## Arabidopsis thaliana tRNase Z TRZ3, mitochondrial (TRZ3) [Q8VYS2]

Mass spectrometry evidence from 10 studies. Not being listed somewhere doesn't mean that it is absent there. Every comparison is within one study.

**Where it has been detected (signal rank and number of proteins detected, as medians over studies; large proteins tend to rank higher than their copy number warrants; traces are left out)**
  whole plant — rank 2900 of 5600 (2 studies, 2100 to 3600)
  cell suspension culture — rank 2800 of 4800 (1 study)
  seedling — rank 3500 of 6200 (2 studies, 2900 to 4200)
  root — rank 4300 of 7800 (2 studies, 4100 to 4500)

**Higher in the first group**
  ciaf1-1 mutant vs wild type Col-0 [leaves of mature rosette of Arabidopsis thaliana]: 1.3x (n=2)

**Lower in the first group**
  carbon starvation vs control with carbon, in atg5 knockout [Arabidopsis thaliana plants]: 2x (n=4)
  carbon starvation vs control with carbon, in atg7 knockout [Arabidopsis thaliana plants]: 1.9x (n=4)
  carbon starvation vs control with carbon, in atg8 nine-gene mutant [Arabidopsis thaliana plants]: 2.5x (n=4)

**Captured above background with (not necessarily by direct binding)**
  GBPL3-TurboID-3HA pull-down vs wild-type control pull-down [streptavidin pull-downs from biotin-treated 7-day-old Arabidopsis thaliana seedlings]: quantified only in GBPL3 bait (n=2)
  ACINUSΔRSB-TurboID vs TurboID-YFP control [streptavidin pull-downs from 10-day-old Arabidopsis thaliana seedlings]: 2.1x (n=3)